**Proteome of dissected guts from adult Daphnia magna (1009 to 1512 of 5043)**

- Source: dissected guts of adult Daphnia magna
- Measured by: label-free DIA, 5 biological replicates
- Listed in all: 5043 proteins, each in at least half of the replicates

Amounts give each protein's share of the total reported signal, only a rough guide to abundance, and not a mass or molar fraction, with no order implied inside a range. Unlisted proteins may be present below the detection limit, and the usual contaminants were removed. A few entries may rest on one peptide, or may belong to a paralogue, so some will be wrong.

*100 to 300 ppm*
gene,protein
APZ42_002158,Aminoacyl tRNA synthase complex-interacting multifunctional protein
APZ42_002723,Armadillo segment polarity protein
APZ42_004301,AKAP2_C domain-containing protein
APZ42_004974,Fibronectin type-III domain-containing protein
APZ42_009825,Septin-4-like protein
APZ42_010847,Endophilin-A
APZ42_010988,Dolichyl-diphosphooligosaccharide--protein glycotransferase
APZ42_011281,Zinc transporter ZIP13
APZ42_011416,Alpha-amylase
APZ42_011500,Putative Multiple coagulation factor deficiency protein 2
APZ42_011511,Ras-related protein Rab-2
APZ42_011578,Uricase
APZ42_011610,Glyoxalase I
APZ42_011615,Uncharacterized protein
APZ42_011674,Cell cycle control protein 50A
APZ42_011719,Caspase-8
APZ42_011923,Thyroglobulin type I repeats domain-containing protein
APZ42_011940,Vitelline membrane outer layer protein 1
APZ42_012037,Mitochondrial dicarboxylate carrier
APZ42_012181,MICOS complex subunit MIC13
APZ42_012426,1-acyl-sn-glycerol-3-phosphate acyltransferase gamma
APZ42_013209,Serine palmitoyltransferase 1
APZ42_013213,Uncharacterized protein
APZ42_013258,ACB domain-containing protein
APZ42_013364,Sulfotransferase 4A1
APZ42_013397,Fatty-acid amide hydrolase
APZ42_013458,Alpha-amylase
APZ42_013547,Sidoreflexin
APZ42_013548,Calcyphosin protein
APZ42_013602,CUB domain-containing protein
APZ42_013606,TRK-fused protein
APZ42_013869,Signal transducer and activator of transcription
APZ42_014133,UDP-glucuronosyltransferase
APZ42_014195,Ataxin-2
APZ42_014224,Glutathione S transferase E10
APZ42_014229,Long-chain-fatty-acid--CoA ligase
APZ42_014869,Eukaryotic translation initiation factor 4G
APZ42_014912,PTN_MK_C domain-containing protein
APZ42_015460,Integrin alpha-PS4
APZ42_015543,"1,5-anhydro-D-fructose reductase"
APZ42_015550,Fatty acid hydroxylase domain-containing protein
APZ42_015702,Protein ABHD16A
APZ42_015884,Bleomycin hydrolase
APZ42_015898,Serine hydrolase
APZ42_015939,CUB domain-containing protein
APZ42_016085,Chitin synthase
APZ42_016168,Protein kinase domain-containing protein
APZ42_016221,Complex I-ESSS
APZ42_016543,Polypeptide N-acetylgalactosaminyltransferase
APZ42_016756,D.coding region cloned by GAL4 enhancer trap line
APZ42_016877,Ectonucleotide pyrophosphatase/phosphodiesterase family member 5
APZ42_017131,SH3 domain-binding glutamic acid-rich 3-like protein
APZ42_017263,Programmed cell death protein 4
APZ42_017486,Drop dead
APZ42_017596,Isocitrate dehydrogenase
APZ42_017648,Exportin-1
APZ42_017757,Putative Fibronectin type-III domain-containing protein 3A
APZ42_017883,Calcium load-activated calcium channel
APZ42_017965,Beta-hexosaminidase
APZ42_017996,Secretory carrier-associated membrane protein
APZ42_018132,small monomeric GTPase
APZ42_018233,C1q domain-containing protein
APZ42_018566,"1,5-anhydro-D-fructose reductase"
APZ42_018669,Putative ADP-ribosylation factor-binding protein GGA1
APZ42_018891,Phaedra 2
APZ42_019006,Putative Nodal modulator 2
APZ42_019070,Monocarboxylate transporter 14
APZ42_019226,Complex I-B16.6
APZ42_019397,Myosin-IA
APZ42_019398,Myc box-dependent-interacting protein
APZ42_019407,Putative Cytochrome P450 4d21
APZ42_019572,Lysosomal alpha-glucosidase
APZ42_019641,Prostamide/prostaglandin F synthase
APZ42_019720,ATP synthase subunit epsilon
APZ42_019724,Serine/threonine-protein phosphatase
APZ42_019737,Chymotrypsin BI
APZ42_019845,GMP reductase
APZ42_019868,Syntaxin-12
APZ42_020015,Glutathione transferase
APZ42_020212,ATP-binding cassette sub-family E member 1
APZ42_020216,Clathrin light chain
APZ42_020226,MICOS complex subunit
APZ42_020235,Putative Neurexin IV
APZ42_020554,Dehydrogenase/reductase SDR family member 11
APZ42_020747,CDV3 B protein
APZ42_020867,Sorting nexin
APZ42_020925,Component 3 of promoter of RISC
APZ42_021978,Tetraspanin
APZ42_022304,Uncharacterized protein
APZ42_022324,"Alpha,alpha-trehalose-phosphate synthase"
APZ42_022871,3 beta-hydroxysteroid dehydrogenase type
APZ42_023446,Guanine nucleotide-binding protein G(I)/G(S)/G(O) subunit gamma-7
APZ42_023495,Putative SH3 domain-containing kinase-binding protein
APZ42_023527,Uncharacterized protein
APZ42_023579,Transmembrane 9 superfamily member
APZ42_023620,Signal recognition particle subunit SRP72
APZ42_023824,Choline/ethanolaminephosphotransferase 1
APZ42_024641,Uncharacterized protein
APZ42_024862,Uncharacterized protein
APZ42_024904,Importin-4
APZ42_025180,Putative Bifocal
APZ42_025198,Neuronal calcium sensor 2
APZ42_025663,SUMO-activating enzyme subunit 1
APZ42_025790,Alpha-aspartyl dipeptidase
APZ42_026097,"ABC transporter, subfamily D"
APZ42_026248,Aldose 1-epimerase
APZ42_027182,Tissue factor pathway inhibitor
APZ42_027378,Putative Cationic amino acid transporter
APZ42_027529,Uncharacterized protein
APZ42_027608,Protein numb
APZ42_028099,Putative Vesicle-associated membrane protein 8
APZ42_028388,26S proteasome non-ATPase regulatory subunit 6
APZ42_028676,RNA-binding protein with serine-rich domain
APZ42_029202,"NADH dehydrogenase [ubiquinone] flavoprotein 1, mitochondrial"
APZ42_029281,Transformer-2-like protein
APZ42_029419,Protein NipSnap
APZ42_029659,MICOS complex subunit MIC60
APZ42_029765,Actin protein 87C
APZ42_030436,Troponin C
APZ42_030571,Peptide-methionine (R)-S-oxide reductase
APZ42_030619,Thioredoxin domain-containing protein
APZ42_030714,LETM1 and EF-hand domain-containing protein anon-60Da
APZ42_030755,Carboxypeptidase PM20D1.2
APZ42_030786,VIT domain-containing protein
APZ42_030789,Ras-related protein Rap-1B
APZ42_030838,Isoleucyl-tRNA synthetase
APZ42_031107,Trypsin
APZ42_031462,Aminopeptidase N
APZ42_031490,DnaJ subfamily A member
APZ42_032137,"Alanine--glyoxylate aminotransferase 2, mitochondrial"
APZ42_032309,Peptidylprolyl isomerase
APZ42_032546,Thioredoxin protein 1
APZ42_032605,Mitochondrial import inner membrane translocase subunit
APZ42_032825,NADH dehydrogenase (Ubiquinone) 13 kDa B subunit
APZ42_033020,Alpha-soluble NSF attachment protein
APZ42_033076,Glutathione S-transferase omega-2
APZ42_033389,C-type lectin domain-containing protein
APZ42_033708,Uncharacterized protein
APZ42_033771,Putative Ankyrin repeat domain-containing protein 61
APZ42_033874,Non-specific serine/threonine protein kinase
APZ42_034292,Tryptophanyl-tRNA synthetase
APZ42_034297,Proteasomal ubiquitin receptor ADRM1
APZ42_034310,PRA1 family protein
EOG090X03VW,Signal recognition particle 54 kDa protein
EOG090X04UV,26S proteasome non-ATPase regulatory subunit 12
EOG090X0665,Eukaryotic translation initiation factor 3 subunit L
EOG090X08PA,Coiled-coil domain-containing protein 47
EOG090X09NN,"GDP-4-keto-6-deoxy-D-mannose-3,5-epimerase-4-reductase"
EOG090X0A5G,Cytochrome b5 domain-containing protein
EOG090X0AU0,Eukaryotic translation initiation factor 3 subunit M
EOG090X0AVX,Eukaryotic translation initiation factor 2 subunit 2
EOG090X0B9X,Dolichol-phosphate mannosyltransferase subunit 1
EOG090X0E0P,EOG090X0E0P
EOG090X0GKM,Ca2+ binding protein
EOG090X0IRH,Prefoldin subunit 3
EOG090X0JP1,Elongin-B
EOG090X0L97,EOG090X0L97
EOG090X0MQF,Probable prefoldin subunit 6
inx,Innexin

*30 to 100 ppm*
gene,protein
APZ42_000466,"Beta-1,3-glucan-binding protein"
APZ42_001362,Electron transfer flavoprotein-ubiquinone oxidoreductase
APZ42_001519,Long-chain-fatty-acid--CoA ligase
APZ42_001576,BRO1 domain-containing protein
APZ42_002153,Serine/threonine-protein phosphatase
APZ42_002346,Uncharacterized protein
APZ42_002399,AP-1 complex subunit mu-1
APZ42_003002,Talin-1
APZ42_004017,Aldehyde dehydrogenase family 7 member A1
APZ42_004547,Uncharacterized protein
APZ42_005136,Putative Lysosomal alpha-glucosidase
APZ42_005137,Putative Lysosomal alpha-glucosidase
APZ42_005993,Transposable element P transposase-like RNase H domain-containing protein
APZ42_006196,Receptor expression-enhancing protein
APZ42_008138,CUB domain-containing protein
APZ42_008878,Uncharacterized protein
APZ42_009811,Uncharacterized protein
APZ42_010906,Oxidoreductase HTATIP2
APZ42_010943,UTP--glucose-1-phosphate uridylyltransferase
APZ42_010976,NADH dehydrogenase [ubiquinone] 1 alpha subcomplex subunit 8
APZ42_011031,D-Importin 7/RanBP7
APZ42_011045,LDLR chaperone boca
APZ42_011126,Tricarboxylate transport protein
APZ42_011252,Uridine phosphorylase 1
APZ42_011273,Laminin subunit gamma-3
APZ42_011305,Sodium-dependent phosphate transport protein 2B
APZ42_011456,Collagen alpha-1(XI) chain
APZ42_011460,Calcineurin subunit B type
APZ42_011483,Multiple coagulation factor deficiency protein 2
APZ42_011589,"Reticulon-4-interacting protein 1, mitochondrial"
APZ42_011757,Ubiquitin carboxyl-terminal hydrolase
APZ42_012129,Importin-5
APZ42_012193,"Solute carrier family 2, facilitated glucose transporter member"
APZ42_012356,Moesin/ezrin/radixin homolog 1
APZ42_012378,"Acetyl-CoA acetyltransferase, cytosolic"
APZ42_012462,Lysozyme
APZ42_012464,Putative RNA-binding protein 38
APZ42_012465,Mitochondrial import receptor subunit TOM70
APZ42_012646,Methyltransf_21 domain-containing protein
APZ42_012813,Putative Usher Syndrome type-1G protein
APZ42_012849,Superoxide dismutase
APZ42_013170,Peptidylprolyl isomerase
APZ42_013212,Enhancer of rudimentary homolog
APZ42_013214,IU_nuc_hydro domain-containing protein
APZ42_013306,Exportin-2
APZ42_013318,Glutamate carrier 1
APZ42_013398,Protein FAM136A
APZ42_013575,Camp-dependent protein kinase catalytic subunit
APZ42_013828,AFG3 2-like protein
APZ42_013950,AIG1-type G domain-containing protein
APZ42_013955,Fibronectin type-III domain-containing protein
APZ42_014001,Peptidase S1 domain-containing protein
APZ42_014016,Myotrophin
APZ42_014095,Protein canopy
APZ42_014098,"alpha-1,2-Mannosidase"
APZ42_014160,"NADH dehydrogenase [ubiquinone] 1 beta subcomplex subunit 8, mitochondrial"
APZ42_014172,Spermine oxidase
APZ42_014228,Glycerol-3-phosphate dehydrogenase
APZ42_014289,LSM12 protein
APZ42_014348,Ugt36Ba
APZ42_014410,Camp-dependent protein kinase type i-beta regulatory subunit
APZ42_014427,BPTI/Kunitz inhibitor domain-containing protein
APZ42_014463,Ubiquitin-fold modifier 1
APZ42_014477,Uncharacterized protein
APZ42_014482,Uncharacterized protein
APZ42_014495,Ras GTP-binding protein RhoL
APZ42_014609,Nucleolysin TIAR
APZ42_014853,Juvenile hormone-inducible protein
APZ42_014917,Glutathione S-transferase kappa
APZ42_014924,Glutathione S-transferase kappa
APZ42_015149,Serine/threonine protein phosphatase 2A regulatory subunit
APZ42_015250,Phosphoglycerate mutase
APZ42_015339,Tubulin beta chain
APZ42_015343,GDP-D-mannose dehydratase
APZ42_015381,Cation-transporting ATPase
APZ42_015681,Methionyl-tRNA synthetase
APZ42_015691,Uncharacterized protein
APZ42_015807,"3-hydroxyisobutyryl-CoA hydrolase, mitochondrial"
APZ42_015843,SEC14 protein 2
APZ42_015981,Ribose-phosphate pyrophosphokinase 1
APZ42_015983,Programmed cell death protein 5
APZ42_015990,Dual specificity mitogen-activated protein kinase kinase
APZ42_016001,Nose resistant to fluoxetine protein
APZ42_016043,ADP-ribosylation factor GTPase activating protein 3
APZ42_016052,Dipeptidase
APZ42_016092,"Glutaredoxin-2, mitochondrial"
APZ42_016111,Serine threonine-protein kinase
APZ42_016148,legumain
APZ42_016150,Calcium/calmodulin-dependent protein kinase kinase
APZ42_016161,Protein kinase domain-containing protein
APZ42_016204,Basement membrane-specific heparan sulfate proteoglycan core protein
APZ42_016262,Dynein light chain
APZ42_016272,Putative Dynamin
APZ42_016309,Protein CASC3
APZ42_016347,DNA topoisomerase 2
APZ42_016402,Protein-serine/threonine kinase
APZ42_016629,zf-3CxxC domain-containing protein
APZ42_016713,Galactosylgalactosylxylosylprotein 3-beta-glucuronosyltransferase
APZ42_016773,"Enoyl-CoA delta isomerase 2, mitochondrial"
APZ42_016793,Laminin subunit beta-1
APZ42_016913,"Pentatricopeptide repeat-containing protein 2, mitochondrial"
APZ42_016944,Renin receptor
APZ42_016950,Bile salt sulfotransferase
APZ42_017098,Sulfite oxidase
APZ42_017143,C1q domain-containing protein
APZ42_017330,Fucose mutarotase
APZ42_017516,Phospholipase B-like
APZ42_017734,Flotillin-2
APZ42_017890,Estradiol 17-beta-dehydrogenase 12
APZ42_017928,Alpha-MPP
APZ42_018092,Phosphoglucomutase
APZ42_018111,Proliferating cell nuclear antigen
APZ42_018131,Ribosomal protein S6 kinase
APZ42_018203,Protein kinase domain-containing protein
APZ42_018286,ZM domain-containing protein
APZ42_018323,Gamma-glutamylcyclotransferase family protein
APZ42_018348,Butyryl-CoA dehydrogenase
APZ42_018391,Papilin
APZ42_018392,Arginine N-methyltransferase 8 protein
APZ42_018397,Transporter
APZ42_018462,Translational activator GCN1
APZ42_018491,Glutamate carboxypeptidase
APZ42_018550,Tripeptidyl-peptidase 2
APZ42_018608,Reticulon-like protein
APZ42_018674,Prenylcysteine oxidase
APZ42_018746,Actin-binding LIM protein 1
APZ42_018787,Putative Peritrophic matrix protein
APZ42_018792,Adenine phosphoribosyltransferase
APZ42_018809,Putative Peritrophic matrix protein
APZ42_018965,"Enoyl-CoA hydratase domain-containing protein 2, mitochondrial"
APZ42_018987,Polyadenylate-binding protein-interacting protein
APZ42_019065,Glyoxylate reductase 1 homolog
APZ42_019196,Acidic mammalian chitinase
APZ42_019317,Regulator of microtubule dynamics protein 1
APZ42_019374,Fibronectin type-III domain-containing protein
APZ42_019388,ATP-dependent 6-phosphofructokinase
APZ42_019484,Retinol dehydrogenase 8
APZ42_019644,Glutaredoxin-3
APZ42_019730,La-related 4B-like protein
APZ42_019805,"Short-chain specific acyl-CoA dehydrogenase, mitochondrial"
APZ42_019846,Uncharacterized protein
APZ42_019849,Casein kinase II subunit alpha
APZ42_020001,Alpha-amylase
APZ42_020120,Clavesin-2
APZ42_020218,Arginyl-tRNA synthetase
APZ42_020230,HIT domain-containing protein
APZ42_020233,Mitochondrial import inner membrane translocase subunit
APZ42_020248,Uncharacterized protein
APZ42_020349,Cytochrome b5-related protein
APZ42_020412,NADH dehydrogenase [ubiquinone] 1 alpha subcomplex subunit 12
APZ42_020451,Guanine nucleotide-binding protein G(I) alpha-1 subunit
APZ42_020458,E2 ubiquitin-conjugating enzyme
APZ42_020549,LYR motif-containing protein 4
APZ42_020551,Uncharacterized protein
APZ42_020565,Transducin beta 2 protein
APZ42_020641,Uncharacterized protein
APZ42_020700,Alpha-mannosidase
APZ42_020760,Glycolipid transfer protein domain-containing protein
APZ42_020920,DAZ-associated protein 2
APZ42_020928,Mutant tan
APZ42_021001,Uncharacterized protein
APZ42_021111,Uncharacterized protein
APZ42_021181,Sulfotransferase family cytosolic 1B member
APZ42_021252,Thyroglobulin type-1 domain-containing protein
APZ42_021299,28 kDa HEAT-and acid-stable phosphoprotein
APZ42_021327,Fibronectin type III domain-containing protein 3B
APZ42_021330,SECA_MOTOR_DEAD domain-containing protein
APZ42_021391,Aldo-keto reductase family 4 member C9
APZ42_021443,AP-2 complex subunit mu-1
APZ42_021446,Sodium/nucleoside cotransporter
APZ42_021693,Mitochondrial import inner membrane translocase subunit TIM50
APZ42_021699,Transport and Golgi organization protein 2
APZ42_022052,"Succinate dehydrogenase cytochrome b560 subunit, mitochondrial"
APZ42_022229,Phospholipase A-2-activating protein
APZ42_022232,U2 small nuclear ribonucleoprotein A
APZ42_022236,Sans fille-like protein
APZ42_022333,Ferritin
APZ42_022379,"GTP:AMP phosphotransferase, mitochondrial"
APZ42_022457,Ufm1-specific protease 2
APZ42_022510,Hepatocyte growth factor-regulated tyrosine kinase substrate
APZ42_022565,PrdX deacylase domain-containing protein 1
APZ42_022619,GrpE protein homolog
APZ42_022746,Testin
APZ42_022787,Acyl-CoA-binding domain-containing protein 5
APZ42_022852,Protocadherin Fat
APZ42_022868,Uncharacterized protein
APZ42_022983,Phosphatidate phosphatase
APZ42_023029,Synaptosomal-associated protein
APZ42_023089,Delta(24)-sterol reductase
APZ42_023090,Mago nashi
APZ42_023234,Cysteine dioxygenase
APZ42_023360,Simliar to lola-like protein
APZ42_023440,Catenin Delta-2
APZ42_023455,Charged multivesicular body protein
APZ42_023485,Nuclear factor NF-kappa-B p105 subunit
APZ42_023626,Ribosomal protein S6 kinase
APZ42_023673,NADH dehydrogenase 1 alpha subcomplex subunit
APZ42_023745,Inactive pantothenic acid kinase 4
APZ42_023799,Angiotensin-converting enzyme
APZ42_023820,Lap4 protein
APZ42_023877,"B(0,+)-type amino acid transporter"
APZ42_023902,Developmentally-regulated GTP-binding protein 2
APZ42_024146,Glutaminyl-tRNA synthetase
APZ42_024151,DnaJ homolog subfamily C member 2
APZ42_024304,C1q domain-containing protein
APZ42_024398,Licorne
APZ42_024402,Sphingomyelin phosphodiesterase
APZ42_024453,"Trimethyllysine dioxygenase, mitochondrial"
APZ42_024494,L-allo-threonine aldolase
APZ42_024576,Glycogenin-1
APZ42_024747,Fragile X mental retardation Syndrome-related protein
APZ42_024861,Aquaporin AQPAn.G
APZ42_025175,"Putative Transcription factor A, mitochondrial"
APZ42_025596,Ubiquitin carboxyl-terminal hydrolase FAF-X
APZ42_025675,Dna-damage inducible protein ddi1
APZ42_025680,Exosome complex exonuclease RRP44
APZ42_025682,Protein NAT1
APZ42_025868,Aminoacyl-tRNA hydrolase
APZ42_025916,Talin-1
APZ42_026109,Carboxypeptidase A5
APZ42_026191,Methylmalonyl-CoA mutase
APZ42_026486,Ankyrin-like protein
APZ42_026502,GTP-binding protein Rheb
APZ42_026626,Protein RCC2
APZ42_026634,Bis(5'-nucleosyl)-tetraphosphatase [asymmetrical]
APZ42_026662,Tetraspanin
APZ42_026705,Heterogeneous nuclear ribonucleoprotein Q
APZ42_026771,Activator of 90 kDa heat shock protein ATPase
APZ42_026804,Major heat shock 70 kDa protein Bbb
APZ42_026810,Aminopeptidase
APZ42_026813,Dna replication factor/protein phosphatase inhibitor set/spr-2
APZ42_026849,"Acyl-CoA dehydrogenase family member 9, mitochondrial"
APZ42_026921,Peptidylprolyl isomerase
APZ42_026922,Coronin
APZ42_027008,Epsin-1
APZ42_027031,Vitellogenin-1
APZ42_027032,Putative LIM and SH3 domain protein Lasp
APZ42_027039,Heat shock 70 kDa protein 14
APZ42_027116,Putative Heterogeneous nuclear ribonucleoprotein U protein 1
APZ42_027141,Charged multivesicular body protein 1a
APZ42_027163,Peroxin-19
APZ42_027164,Putative Proto-oncogene C-Rel
APZ42_027285,Myosin-VIIa
APZ42_027288,Complex I-B8
APZ42_027298,Osteoclast-stimulating factor
APZ42_027424,Alkylglycerol monooxygenase
APZ42_027868,Importin subunit alpha
APZ42_028064,Putative Nose resistant to fluoxetine protein
APZ42_028072,NSFL1 cofactor p47
APZ42_028077,cGMP-dependent protein kinase
APZ42_028234,"Sarcosine dehydrogenase, mitochondrial"
APZ42_028261,Opossum
APZ42_028282,Signal recognition particle receptor subunit alpha
APZ42_028322,"Lon protease homolog, mitochondrial"
APZ42_028352,Aminopeptidase
APZ42_028671,Cytoglobin-2
APZ42_028672,Oxysterol-binding protein
APZ42_028741,Lissencephaly-1 homolog
APZ42_028984,"Beta,beta-carotene 15,15'-dioxygenase"
APZ42_029080,Succinyl-CoA:3-ketoacid-coenzyme A transferase
APZ42_029135,Histone H2A
APZ42_029148,Ferritin
APZ42_029245,Nicalin
APZ42_029246,Stomatin protein 2
APZ42_029247,Derlin
APZ42_029282,S-methyl-5'-thioadenosine phosphorylase
APZ42_029321,Small nuclear ribonucleoprotein Sm D2
APZ42_029565,Paramyosin
APZ42_029594,Putative U5 small nuclear ribonucleoprotein 200 kDa helicase
APZ42_029677,Transforming growth factor-beta-induced protein Ig-H3
APZ42_029891,Serine hydrolase
APZ42_030439,Ceramide synthase 2
APZ42_030523,3-ketodihydrosphingosine reductase
APZ42_030562,Proteasome activator complex subunit
APZ42_030671,Acyl-CoA synthetase long-chain
APZ42_030704,Casein kinase II subunit beta
APZ42_030709,Leucine zipper-EF-hand-containing transmembrane protein 1
APZ42_030810,Peptidase S1 domain-containing protein
APZ42_030813,Peptidase S1 domain-containing protein
APZ42_030827,Uncharacterized protein
APZ42_030837,Inosine-5'-monophosphate dehydrogenase
APZ42_030846,MINDY_DUB domain-containing protein
APZ42_031202,CS domain-containing protein
APZ42_031203,Ras-related protein Rab-18
APZ42_031328,tRNA selenocysteine 1-associated protein 1
APZ42_031373,Eukaryotic translation initiation factor 5B
APZ42_031390,Protein NDRG2
APZ42_031668,Glycogen synthase kinase-3 beta
APZ42_031694,Ubiquitin carboxyl-terminal hydrolase
APZ42_031702,Beta-galactosidase
APZ42_031728,26S proteasome non-ATPase regulatory subunit
APZ42_031761,HEAT shock protein 75 kDa
APZ42_031766,Coronin
APZ42_031953,Endoplasmic reticulum lectin
APZ42_032024,3'-phosphoadenosine-5'-phosphosulfate synthase
APZ42_032060,Developmentally-regulated GTP-binding protein 1
APZ42_032061,Carnitine O-palmitoyltransferase
APZ42_032062,Protein kinase domain-containing protein
APZ42_032075,Fibrillar collagen NC1 domain-containing protein
APZ42_032225,Vacuole membrane protein
APZ42_032268,Complex I-49kD
APZ42_032304,"Acyl-coenzyme A thioesterase 9, mitochondrial"
APZ42_032508,G-protein-coupled receptor Mth2
APZ42_032511,Syndapin
APZ42_032612,"3,2-trans-enoyl-CoA isomerase"
APZ42_032705,Androgen-induced gene 1 protein
APZ42_032774,Uncharacterized protein
APZ42_032827,Serine/threonine protein phosphatase 2A regulatory subunit
APZ42_032863,Sm protein F
APZ42_032876,Membrane glycoprotein lig-1
APZ42_033021,Long-chain fatty acid transport protein 4
APZ42_033597,Phenylalanine--tRNA ligase
APZ42_033699,ATP-dependent Clp protease proteolytic subunit
APZ42_033879,Putative Calcium-activated chloride channel regulator 1/sw
APZ42_034050,Acid ceramidase
APZ42_034122,Putative Translational activator GCN1
APZ42_034337,Nuclear pore glycoprotein p62
APZ42_034347,Ras-related protein Rap-2C
APZ42_034381,26S proteasome non-ATPase regulatory subunit 8
APZ42_034407,N-acetyltransferase protein NAT1
APZ42_034442,Ganglioside-induced differentiation-associated protein 2
Eno,2-phospho-D-glycerate hydro-lyase
EOG090X0489,Pre-mRNA-processing factor 19
EOG090X04PU,Serine/threonine-protein phosphatase 2A 55 kDa regulatory subunit B
EOG090X069M,"Alpha-1,3/1,6-mannosyltransferase ALG2"
EOG090X07WF,DnaJ subfamily B member
EOG090X0856,DnaJ protein subfamily C member 10
EOG090X097L,Very-long-chain enoyl-CoA reductase
EOG090X098Y,F-actin-capping protein subunit beta
EOG090X0A33,Ubiquitin carboxyl-terminal hydrolase
EOG090X0A8E,Coatomer subunit epsilon
EOG090X0AQH,EOG090X0AQH
EOG090X0BIY,Dolichyl-phosphate beta-glucosyltransferase
EOG090X0BJA,Ribosome assembly factor mrt4
EOG090X0C5B,Zinc finger CCCH domain-containing protein 15
EOG090X0CE5,Proteasome subunit beta
EOG090X0D00,Translocation protein SEC62
EOG090X0ED2,N-terminal methionine N(alpha)-acetyltransferase NatE
EOG090X0EF4,Charged multivesicular body protein 3
EOG090X0EJM,Actin-related protein 2/3 complex subunit 3
EOG090X0FDS,EOG090X0FDS
EOG090X0GPB,EOG090X0GPB
EOG090X0JRW,H/ACA snoRNP protein NHP2
EOG090X0LQS,Peptidyl-prolyl cis-trans isomerase
EOG090X0OQY,Signal recognition particle 9 kDa protein